Title: DNAJB4 (DnaJ heat shock protein family (Hsp40) member B4) in Chlorocebus sabaeus

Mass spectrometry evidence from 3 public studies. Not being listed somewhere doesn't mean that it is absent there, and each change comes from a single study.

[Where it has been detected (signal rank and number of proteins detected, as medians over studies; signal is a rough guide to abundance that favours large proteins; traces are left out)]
* COS-7 cells	rank 2400 of 7900 (1 study)
* Vero E6 cells (Chlorocebus sabaeus with Severe acute respiratory syndrome coronavirus 2)	rank 2400 of 6100 (1 study)
* Vero E6 cells	rank 2600 of 5100 (2 studies, 2200 to 3000)